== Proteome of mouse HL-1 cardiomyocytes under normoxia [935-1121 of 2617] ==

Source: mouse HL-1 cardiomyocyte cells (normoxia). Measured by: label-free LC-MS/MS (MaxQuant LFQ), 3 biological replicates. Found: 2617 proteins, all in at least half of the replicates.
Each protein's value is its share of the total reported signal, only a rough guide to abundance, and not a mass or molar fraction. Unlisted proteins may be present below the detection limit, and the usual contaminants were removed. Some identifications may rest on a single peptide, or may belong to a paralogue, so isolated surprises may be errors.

gene,share (ppm),detected_in
Eci2/Eci3,82,3/3
Gls,82,3/3
Arhgef2,82,3/3
Por,82,3/3
Cycs,82,3/3
Cyc1,82,3/3
Sod2,82,3/3
Metap1,82,3/3
Eif3k,81,3/3
Sdhb,81,3/3
Dcun1d1,81,3/3
Ahcyl1,81,3/3
Larp1,81,3/3
Dnajb11,81,3/3
Nop58,80,3/3
Atp5mf,80,3/3
Mfge8,80,3/3
Magoh/Magohb,79,3/3
Eif2ak2,79,3/3
Capza1,79,3/3
Mbnl1,79,3/3
Ipo7,79,3/3
Tra2a,79,3/3
Mtatp8,79,3/3
Naa50,79,3/3
20,78,3/3
Farsa,78,3/3
Csnk2b,78,3/3
Phf5a,77,3/3
Arpc4,77,3/3
Anln,77,3/3
Wdr12,77,3/3
Pbdc1,77,3/3
Ctbp1,75,3/3
Idh3g,75,3/3
Stam2,75,3/3
Ifih1,74,3/3
Rab14,74,3/3
Pcm1,74,3/3
Dbnl,74,3/3
Fau,74,3/3
Blvra,74,3/3
H2-D1/H2-K1/H2-Q8,74,3/3
Txndc17,74,3/3
Ube2c,73,3/3
Dnm2,73,3/3
Khdrbs1/Khdrbs3/Khdrbs2,73,3/3
Ethe1,73,3/3
Csnk2a1,72,3/3
Ndufv1,72,3/3
Chd4/Chd5,72,3/3
Cald1,72,3/3
Uqcrh,71,3/3
Cox5b,71,3/3
Prkar2b,71,3/3
Ak2,71,3/3
Znf326,71,3/3
Smu1,70,3/3
Cops2,70,3/3
Snx6/Snx32,70,3/3
Tagln,70,3/3
Tomm70,70,3/3
Prdx3,69,3/3
Ncam1,69,3/3
Gchfr,69,3/3
Gsr,69,3/3
Rai14,68,3/3
Gmfb/Gmfg,68,3/3
Eif3j1/Eif3j2,68,3/3
Tbca,68,3/3
Epb41l1,68,3/3
Tfrc,68,3/3
Grhpr,68,3/3
Ndufa8,68,3/3
Sec13,67,3/3
Rras2,67,3/3
Ddx39a,67,3/3
Tor3a,67,3/3
Ostf1,67,3/3
Mustn1,66,3/3
Stat3,66,3/3
Nsdhl,66,3/3
Dhx37,66,3/3
Rps27l,65,3/3
Kif13b,65,3/3
Top2a,65,3/3
H1-1,65,3/3
Ipo4,65,3/3
Cox6c,65,3/3
Sf3b5,65,3/3
Nsf,65,3/3
Nudcd2,64,3/3
Sec61b,64,3/3
Naa10/Naa11,64,3/3
Wars1,64,3/3
Usp9x/Usp9y,64,3/3
Glyatl3,64,3/3
Acaa1a/Acaa1b,64,3/3
Cstf2,64,3/3
Mtco2,64,3/3
Pabpn1/Pabpn1l,63,3/3
Mlkl,63,3/3
Commd5,63,3/3
Erp44,63,3/3
Oas1a,63,3/3
Cltb,63,3/3
Psph,63,3/3
Cks2,63,3/3
Ncaph,63,3/3
Vasp,62,3/3
Syne2,62,3/3
Kpna4,62,3/3
Smarcc2,62,3/3
Atad2,62,3/3
Pcmt1,62,3/3
Ptgfrn,62,3/3
Nop56,61,3/3
Rbm39,61,3/3
Itga5,61,3/3
Cul1,61,3/3
Lsm4,61,3/3
Ppp1cb,61,3/3
Casp3,61,3/3
Sec22b,60,3/3
Rbms2,60,3/3
Chtop,60,3/3
Ephx1,60,3/3
Wdr77,60,3/3
Glrx3,60,3/3
Itga6,60,2/3
Abcf1,59,3/3
Gfus,59,3/3
Sbds,59,3/3
Srsf6,59,3/3
Cox17,59,3/3
Snrnp40,59,3/3
Snx5,59,3/3
Pald1,58,3/3
Pmpca,58,3/3
Acads,58,3/3
Cndp2,58,3/3
H2-K1/H2-D1,58,3/3
Nans,58,3/3
Mpp1,58,3/3
Mpst,58,3/3
Erp29,58,3/3
Sec23ip,58,3/3
Atp5me,58,3/3
Uqcrb,57,3/3
Cda,57,3/3
Psmd9,57,3/3
Stom,57,3/3
Acat2,57,3/3
Nup50,57,3/3
Tfg,57,3/3
Ndufa12,57,3/3
Pym1,57,3/3
Cops6,57,3/3
Rsu1,57,3/3
Gbp3/Gbp6,57,3/3
Igf2bp2,57,3/3
Igfbp2,57,3/3
Tnpo1,57,3/3
Rpa1,57,3/3
Dcps,57,3/3
Nudt5,57,3/3
Itpa,56,3/3
Sh3gl1/Sh3gl2,56,3/3
Pspc1,56,3/3
Psma5,56,3/3
Edf1,56,3/3
Ca13,56,3/3
Aip,56,3/3
Nup62,56,3/3
Pafah1b3,56,3/3
Sparc,56,3/3
Hsd17b12,56,3/3
Oas3,56,3/3
Smchd1,55,3/3
Colgalt1,55,3/3
Strn3,55,3/3
Pttg1ip,55,3/3
Cops8,55,3/3
Ptbp1,55,3/3
Capn1,55,3/3
Tpd52,55,3/3
Rab10/Rab15,55,3/3